**Drosophila melanogaster RNA-binding protein 42 (Dmel\CG2931)**

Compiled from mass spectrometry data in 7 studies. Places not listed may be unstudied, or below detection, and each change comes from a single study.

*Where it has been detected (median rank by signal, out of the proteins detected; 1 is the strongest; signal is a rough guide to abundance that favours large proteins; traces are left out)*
• prepupa — #2200 of 6900 (1 study)
• S2R+ cells — #2600 of 4200 (1 study)
• head — #3700 of 5800 (2 studies)

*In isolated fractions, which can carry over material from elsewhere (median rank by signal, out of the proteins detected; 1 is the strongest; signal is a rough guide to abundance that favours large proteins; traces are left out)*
• Kc167 cells, nucleus — #320 of 3600 (1 study)
• embryo, nucleus — #720 of 3600 (1 study)

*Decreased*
• heterozygous tim14 mutation vs mtDNA mutator alone [whole third instar Drosophila melanogaster larvae]: 2.5× (n=4)